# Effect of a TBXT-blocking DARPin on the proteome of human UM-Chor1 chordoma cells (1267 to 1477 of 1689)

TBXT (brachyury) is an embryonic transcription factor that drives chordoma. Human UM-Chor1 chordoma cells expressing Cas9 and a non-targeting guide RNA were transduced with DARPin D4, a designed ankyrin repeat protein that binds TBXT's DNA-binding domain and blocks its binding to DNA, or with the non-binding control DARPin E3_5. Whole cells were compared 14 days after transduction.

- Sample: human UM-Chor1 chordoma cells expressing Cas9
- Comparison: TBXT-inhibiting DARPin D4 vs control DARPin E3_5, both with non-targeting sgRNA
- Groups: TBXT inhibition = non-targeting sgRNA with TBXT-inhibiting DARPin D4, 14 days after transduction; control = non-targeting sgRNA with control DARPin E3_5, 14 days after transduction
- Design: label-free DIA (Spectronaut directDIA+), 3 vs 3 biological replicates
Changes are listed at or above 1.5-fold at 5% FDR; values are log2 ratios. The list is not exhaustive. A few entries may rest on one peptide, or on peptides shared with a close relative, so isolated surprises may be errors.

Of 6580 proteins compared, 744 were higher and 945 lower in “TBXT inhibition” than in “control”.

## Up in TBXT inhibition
Membrane-associated progesterone receptor component 1 (PGRMC1): +0.7, 3/3 agree; La-related protein 4 (LARP4): +0.7, 3/3 agree; E3 ubiquitin-protein ligase TRIM58 (TRIM58): +0.7, 3/3 agree; Calcium uptake protein 1, mitochondrial (MICU1): +0.7, 3/3 agree; Alpha-2-macroglobulin receptor-associated protein (LRPAP1): +0.7, 3/3 agree; Large ribosomal subunit protein mL43 (MRPL43): +0.7, 3/3 agree; Nucleolus and neural progenitor protein (NEPRO): +0.7, 3/3 agree; Terminal nucleotidyltransferase 4B (TENT4B): +0.7, 3/3 agree; E3 ubiquitin-protein ligase RNF5 (RNF5): +0.7, 3/3 agree; Putative peptidyl-tRNA hydrolase PTRHD1 (PTRHD1): +0.7, 3/3 agree; Peroxisomal acyl-coenzyme A oxidase 3 (ACOX3): +0.6, 3/3 agree; E3 ubiquitin-protein ligase TRIP12 (TRIP12): +0.6, 3/3 agree; Nuclease EXOG, mitochondrial (EXOG): +0.6, 3/3 agree; TraB domain-containing protein (TRABD): +0.6, 3/3 agree; Transmembrane protein 208 (TMEM208): +0.6, 3/3 agree.
WD repeat-containing protein 55 (WDR55): +0.6, 3/3 agree; Oxysterol-binding protein-related protein 3 (OSBPL3): +0.6, 3/3 agree; eIF5-mimic protein 1 (BZW2): +0.6, 3/3 agree; Methylsterol monooxygenase 1 (MSMO1): +0.6, 3/3 agree; MICOS complex subunit MIC13 (MICOS13): +0.6, 3/3 agree; Protein strawberry notch homolog 1 (SBNO1): +0.6, 3/3 agree; Rho GTPase-activating protein 18 (ARHGAP18): +0.6, 3/3 agree; ATPase inhibitor, mitochondrial (ATP5IF1): +0.6, 3/3 agree; Neuroplastin (NPTN): +0.6, 3/3 agree; Transmembrane protein 41A (TMEM41A): +0.6, 3/3 agree; Mitochondrial inner membrane m-AAA protease component AFG3L2 (AFG3L2): +0.6, 3/3 agree; ATP-dependent Clp protease proteolytic subunit, mitochondrial (CLPP): +0.6, 3/3 agree; Exonuclease 3'-5' domain-containing protein 2 (EXD2): +0.6, 3/3 agree; MICOS complex subunit MIC19 (CHCHD3): +0.6, 3/3 agree; Glycerol-3-phosphate acyltransferase 3 (GPAT3): +0.6, 3/3 agree.
Sorting nexin-14 (SNX14): +0.6, 3/3 agree; Mitochondrial-processing peptidase subunit beta (PMPCB): +0.6, 3/3 agree; Protein FAM3C (FAM3C): +0.6, 3/3 agree; Protein O-mannosyl-transferase 1 (POMT1): +0.6, 3/3 agree; Iron-sulfur clusters transporter ABCB7, mitochondrial (ABCB7): +0.6, 3/3 agree; CDKN2A-interacting protein (CDKN2AIP): +0.6, 3/3 agree; Tight junction protein 2 (TJP2): +0.6, 3/3 agree; FAST kinase domain-containing protein 5, mitochondrial (FASTKD5): +0.6, 3/3 agree; Band 4.1-like protein 1 (EPB41L1): +0.6, 3/3 agree; Sorting nexin-25 (SNX25): +0.6, 3/3 agree; Large subunit GTPase 1 homolog (LSG1): +0.6, 3/3 agree; Serine/threonine-protein kinase SIK2 (SIK2): +0.6, 3/3 agree; Growth hormone-inducible transmembrane protein (GHITM): +0.6, 3/3 agree; Serine protease HTRA2, mitochondrial (HTRA2): +0.6, 3/3 agree; Nucleolar GTP-binding protein 2 (GNL2): +0.6, 3/3 agree.
Acyl-CoA:lysophosphatidylglycerol acyltransferase 1 (LPGAT1): +0.6, 3/3 agree; DNA excision repair protein ERCC-5 (ERCC5): +0.6, 3/3 agree; Lysosomal dipeptide transporter MFSD1 (MFSD1): +0.6, 3/3 agree; Cytochrome b (MT-CYB): +0.6, 3/3 agree; Galactocerebrosidase (GALC): +0.6, 3/3 agree; SCAN domain-containing protein 3 (SCAND3): +0.6, 3/3 agree; Nucleoside diphosphate kinase 6 (NME6): +0.6, 3/3 agree; Stimulator of interferon genes protein (STING1): +0.6, 3/3 agree; Rho GTPase-activating protein 12 (ARHGAP12): +0.6, 3/3 agree; Methylglutaconyl-CoA hydratase, mitochondrial (AUH): +0.6, 3/3 agree; Cyclin-T2 (CCNT2): +0.6, 3/3 agree; Probable ATP-dependent RNA helicase DHX37 (DHX37): +0.6, 3/3 agree; Exportin-6 (XPO6): +0.6, 3/3 agree; Peptidyl-tRNA hydrolase 2, mitochondrial (PTRH2): +0.6, 3/3 agree; Cyclin-dependent kinase 12 (CDK12): +0.6, 3/3 agree.
ATP synthase peripheral stalk subunit OSCP, mitochondrial (ATP5PO): +0.6, 3/3 agree; Integrator complex subunit 6 (INTS6): +0.6, 3/3 agree; Probable arginine--tRNA ligase, mitochondrial (RARS2): +0.6, 3/3 agree; Coiled-coil domain-containing protein 186 (CCDC186): +0.6, 3/3 agree; Mitochondrial chaperone BCS1 (BCS1L): +0.6, 3/3 agree; Galactosylgalactosylxylosylprotein 3-beta-glucuronosyltransferase 3 (B3GAT3): +0.6, 3/3 agree; Metal cation symporter ZIP14 (SLC39A14): +0.6, 3/3 agree; Tsukushi (TSKU): +0.6, 3/3 agree; Arylsulfatase B (ARSB): +0.6, 3/3 agree; Vesicle transport protein SEC20 (BNIP1): +0.6, 3/3 agree; RNA 3'-terminal phosphate cyclase-like protein (RCL1): +0.6, 3/3 agree; U4/U6 small nuclear ribonucleoprotein Prp31 (PRPF31): +0.6, 3/3 agree; Ubiquitin-conjugating enzyme E2 J1 (UBE2J1): +0.6, 3/3 agree; Trifunctional enzyme subunit beta, mitochondrial (HADHB): +0.6, 3/3 agree; Sodium- and chloride-dependent taurine transporter (SLC6A6): +0.6, 3/3 agree.
Myelin protein zero-like protein 1 (MPZL1): +0.6, 3/3 agree; OCIA domain-containing protein 1 (OCIAD1): +0.6, 3/3 agree; tRNA methyltransferase 10 homolog C (TRMT10C): +0.6, 3/3 agree; Sulfhydryl oxidase 2 (QSOX2): +0.6, 3/3 agree; Elongation factor G, mitochondrial (GFM1): +0.6, 3/3 agree; Muskelin (MKLN1): +0.6, 3/3 agree; Volume-regulated anion channel subunit LRRC8E (LRRC8E): +0.6, 3/3 agree; Cytochrome c oxidase assembly factor 6 homolog (COA6): +0.6, 3/3 agree; Protein Aster-A (GRAMD1A): +0.6, 3/3 agree; Ribosomal RNA processing protein 36 homolog (RRP36): +0.6, 3/3 agree; Glutathione S-transferase omega-1 (GSTO1): +0.6, 3/3 agree; Syntaxin-18 (STX18): +0.6, 3/3 agree; Ribosome biogenesis regulatory protein homolog (RRS1): +0.6, 3/3 agree; Guanine nucleotide-binding protein G(I)/G(S)/G(O) subunit gamma-12 (GNG12): +0.6, 3/3 agree; E3 ubiquitin-protein ligase MARCHF5 (MARCHF5): +0.6, 3/3 agree.
Microprocessor complex subunit DGCR8 (DGCR8): +0.6, 3/3 agree; Large ribosomal subunit protein mL44 (MRPL44): +0.6, 3/3 agree; Threonylcarbamoyladenosine tRNA methylthiotransferase (CDKAL1): +0.6, 3/3 agree; Ubiquitin-like protein 3 (UBL3): +0.6, 3/3 agree; TBC1 domain family member 23 (TBC1D23): +0.6, 3/3 agree; Derlin-2 (DERL2): +0.6, 3/3 agree; DnaJ homolog subfamily B member 14 (DNAJB14): +0.6, 3/3 agree; Pumilio homolog 3 (PUM3): +0.6, 3/3 agree; Glycerol-3-phosphate acyltransferase 1, mitochondrial (GPAM): +0.6, 3/3 agree; Malate dehydrogenase, mitochondrial (MDH2): +0.6, 3/3 agree; Runt-related transcription factor 1 (RUNX1): +0.6, 3/3 agree; Rab5 GDP/GTP exchange factor (RABGEF1): +0.6, 3/3 agree; Nucleolar complex protein 4 homolog (NOC4L): +0.6, 3/3 agree; Ubiquitin carboxyl-terminal hydrolase 9Y (USP9Y): +0.6, 3/3 agree; Vesicle-associated membrane protein 4 (VAMP4): +0.6, 3/3 agree.

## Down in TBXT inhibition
FERM, ARHGEF and pleckstrin domain-containing protein 1 (FARP1): -0.8, 3/3 agree; Divergent protein kinase domain 2A (DIPK2A): -0.8, 3/3 agree; Tetratricopeptide repeat protein 33 (TTC33): -0.8, 3/3 agree; Probable palmitoyltransferase ZDHHC24 (ZDHHC24): -0.8, 3/3 agree; GTP-binding protein Rheb (RHEB): -0.8, 3/3 agree; Alpha-globin transcription factor CP2 (TFCP2): -0.8, 3/3 agree; Transmembrane protein 184B (TMEM184B): -0.8, 3/3 agree; Filamin-C (FLNC): -0.8, 3/3 agree; Nurim (NRM): -0.8, 3/3 agree; Mitochondrial peptide methionine sulfoxide reductase (MSRA): -0.8, 3/3 agree; Glycerol-3-phosphate phosphatase (PGP): -0.8, 3/3 agree; Electrogenic sodium bicarbonate cotransporter 1 (SLC4A4): -0.8, 3/3 agree; Ras-associated and pleckstrin homology domains-containing protein 1 (RAPH1): -0.8, 3/3 agree.
Protein-glucosylgalactosylhydroxylysine glucosidase (PGGHG): -0.8, 3/3 agree; SLIT-ROBO Rho GTPase-activating protein 2 (SRGAP2): -0.8, 3/3 agree; Ketosamine-3-kinase (FN3KRP): -0.8, 3/3 agree; Protein transport protein Sec24D (SEC24D): -0.8, 3/3 agree; Jupiter microtubule associated homolog 1 (JPT1): -0.8, 3/3 agree; Solute carrier family 2, facilitated glucose transporter member 1 (SLC2A1): -0.8, 3/3 agree; Grancalcin (GCA): -0.8, 3/3 agree; Mineralization regulator ANKH (ANKH): -0.8, 3/3 agree; Lysine-specific demethylase PHF2 (PHF2): -0.8, 3/3 agree; Disintegrin and metalloproteinase domain-containing protein 15 (ADAM15): -0.8, 3/3 agree; Tyrosine-protein kinase CSK (CSK): -0.8, 3/3 agree; 4'-phosphopantetheine phosphatase (PANK4): -0.8, 3/3 agree; Histone deacetylase 8 (HDAC8): -0.8, 3/3 agree.
Transducin-like enhancer protein 2 (TLE2): -0.8, 3/3 agree; RelA-associated inhibitor (PPP1R13L): -0.8, 3/3 agree; Rho-associated protein kinase 2 (ROCK2): -0.8, 3/3 agree; Myelin basic protein (MBP): -0.8, 3/3 agree; DNA repair protein XRCC1 (XRCC1): -0.8, 3/3 agree; Phosphoglucomutase-1 (PGM1): -0.8, 3/3 agree; Nuclear factor NF-kappa-B p105 subunit (NFKB1): -0.8, 3/3 agree; GTP-binding protein 1 (GTPBP1): -0.8, 3/3 agree; Clathrin coat assembly protein AP180 (SNAP91): -0.8, 3/3 agree; Protein diaphanous homolog 3 (DIAPH3): -0.8, 3/3 agree; THO complex subunit 6 (THOC6): -0.8, 3/3 agree; Bifunctional epoxide hydrolase 2 (EPHX2): -0.8, 3/3 agree; Telomerase Cajal body protein 1 (WRAP53): -0.7, 3/3 agree.
Pleckstrin homology domain-containing family A member 1 (PLEKHA1): -0.7, 3/3 agree; Cytospin-A (SPECC1L): -0.7, 3/3 agree; Guanine nucleotide-binding protein subunit beta-5 (GNB5): -0.7, 3/3 agree; U6 snRNA-associated Sm-like protein LSm3 (LSM3): -0.7, 3/3 agree; Zinc finger protein 24 (ZNF24): -0.7, 3/3 agree; Alcohol dehydrogenase 6 (ADH6): -0.7, 3/3 agree; E3 ubiquitin-protein ligase RNF213 (RNF213): -0.7, 3/3 agree; Actin filament-associated protein 1 (AFAP1): -0.7, 3/3 agree; Peptidyl-prolyl cis-trans isomerase-like 3 (PPIL3): -0.7, 3/3 agree; Large ribosomal subunit protein eL43 (RPL37A): -0.7, 3/3 agree; Protein arginine N-methyltransferase 7 (PRMT7): -0.7, 3/3 agree; Zinc finger protein 384 (ZNF384): -0.7, 3/3 agree; Serine/threonine-protein kinase SIK3 (SIK3): -0.7, 3/3 agree.
Histone H4 (H4C1): -0.7, 3/3 agree; Conserved oligomeric Golgi complex subunit 7 (COG7): -0.7, 3/3 agree; tRNA (guanine(27)-N(2))-dimethyltransferase (TRMT1L): -0.7, 3/3 agree; Ubiquitin carboxyl-terminal hydrolase 4 (USP4): -0.7, 3/3 agree; Volume-regulated anion channel subunit LRRC8C (LRRC8C): -0.7, 3/3 agree; Sorting nexin-30 (SNX30): -0.7, 3/3 agree; Triacylglycerol hydrolase DDHD2 (DDHD2): -0.7, 3/3 agree; Copine-1 (CPNE1): -0.7, 3/3 agree; Myotubularin-related protein 10 (MTMR10): -0.7, 3/3 agree; Inactive rhomboid protein 2 (RHBDF2): -0.7, 3/3 agree; Cyclin-dependent kinase 6 (CDK6): -0.7, 3/3 agree; Nesprin-1 (SYNE1): -0.7, 3/3 agree; Claudin-12 (CLDN12): -0.7, 3/3 agree.
Catenin beta-1 (CTNNB1): -0.7, 3/3 agree; Transcription elongation factor A protein 3 (TCEA3): -0.7, 3/3 agree; Prolyl endopeptidase (PREP): -0.7, 3/3 agree; GDP-mannose 4,6 dehydratase (GMDS): -0.7, 3/3 agree; Tumor protein D53 (TPD52L1): -0.7, 3/3 agree; Cytochrome P450 2U1 (CYP2U1): -0.7, 3/3 agree; Tetratricopeptide repeat protein 7B (TTC7B): -0.7, 3/3 agree; High mobility group protein B1 (HMGB1): -0.7, 3/3 agree; Beta-mannosidase (MANBA): -0.7, 3/3 agree; TATA box-binding protein-associated factor RNA polymerase I subunit C (TAF1C): -0.7, 2/2 agree; KN motif and ankyrin repeat domain-containing protein 2 (KANK2): -0.7, 3/3 agree; GH3 domain-containing protein (GHDC): -0.7, 3/3 agree; Caveolae-associated protein 1 (CAVIN1): -0.7, 3/3 agree.
Non-lysosomal glucosylceramidase (GBA2): -0.7, 3/3 agree; Ras-related protein Rab-3A (RAB3A): -0.7, 3/3 agree; Transmembrane 4 L6 family member 1 (TM4SF1): -0.7, 3/3 agree; Cytoplasmic dynein 1 heavy chain 1 (DYNC1H1): -0.7, 3/3 agree; Transcriptional coactivator YAP1 (YAP1): -0.7, 3/3 agree; Plexin-A1 (PLXNA1): -0.7, 3/3 agree; Gamma-tubulin complex component 3 (TUBGCP3): -0.7, 3/3 agree; Secretion-regulating guanine nucleotide exchange factor (SERGEF): -0.7, 2/2 agree; F-box only protein 6 (FBXO6): -0.7, 3/3 agree; Vacuolar protein sorting-associated protein 26B (VPS26B): -0.7, 3/3 agree; Leucine zipper transcription factor-like protein 1 (LZTFL1): -0.7, 3/3 agree; Protein phosphatase 1H (PPM1H): -0.7, 3/3 agree; Protein LSM14 homolog A (LSM14A): -0.7, 3/3 agree.
Receptor expression-enhancing protein 1 (REEP1): -0.7, 3/3 agree; DNA dC->dU-editing enzyme APOBEC-3F (APOBEC3F): -0.7, 3/3 agree; Unconventional myosin-Vb (MYO5B): -0.7, 3/3 agree; Protein Shroom1 (SHROOM1): -0.7, 3/3 agree; DNA (cytosine-5)-methyltransferase 1 (DNMT1): -0.7, 3/3 agree; Collagen alpha-1(II) chain (COL2A1): -0.7, 3/3 agree; Isocitrate dehydrogenase [NADP] cytoplasmic (IDH1): -0.7, 3/3 agree; Bifunctional coenzyme A synthase (COASY): -0.7, 3/3 agree; Histone H1.4 (H1-4): -0.7, 3/3 agree; Large ribosomal subunit protein eL37 (RPL37): -0.7, 2/2 agree; Actin-binding LIM protein 1 (ABLIM1): -0.7, 3/3 agree; MLX-interacting protein (MLXIP): -0.7, 3/3 agree; Lysosomal alpha-glucosidase (GAA): -0.7, 3/3 agree.
Metastasis-associated protein MTA3 (MTA3): -0.7, 3/3 agree; Selenocysteine-specific elongation factor (EEFSEC): -0.7, 3/3 agree.